**Bidirectional sugar transporter SWEET1a (SWEET1A) in Oryza sativa**

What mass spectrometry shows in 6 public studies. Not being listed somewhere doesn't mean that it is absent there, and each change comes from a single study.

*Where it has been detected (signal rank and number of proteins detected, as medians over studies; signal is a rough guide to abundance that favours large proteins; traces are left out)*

shoot — #1700 of 4300 (1 study)
shoot (Oryza sativa with Rhizoctonia solani) — #1900 of 4300 (1 study)
leaf — #4300 of 7700 (4 studies, 800 to 5300)

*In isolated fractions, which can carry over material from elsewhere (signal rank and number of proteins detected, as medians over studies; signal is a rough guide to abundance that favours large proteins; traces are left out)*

shoot, extracellular vesicles — #160 of 3900 (1 study)
leaf, plasma membrane — #270 of 2000 (1 study)
leaf sheath, plasma membrane — #290 of 1900 (1 study)
etiolated seedling, plasma membrane — #300 of 1500 (1 study)